== SPTA1 (spectrin, alpha, erythrocytic 1), Equus caballus [ENSECAP00000020008] ==

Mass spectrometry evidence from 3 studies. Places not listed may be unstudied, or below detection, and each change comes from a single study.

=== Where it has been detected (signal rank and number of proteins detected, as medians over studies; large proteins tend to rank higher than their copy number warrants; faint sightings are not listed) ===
left atrium  rank 670 of 4500 (1 study)
right atrium  rank 730 of 4800 (1 study)
dental pulp  rank 320 of 880 (1 study)
left ventricle  rank 750 of 4500 (1 study)
right ventricle  rank 930 of 4600 (1 study)
deep digital flexor tendon  rank 2600 of 3900 (1 study)

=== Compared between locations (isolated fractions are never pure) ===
deep digital flexor tendon vs common digital extensor tendon — Equus caballus — 2.4x higher (n=19)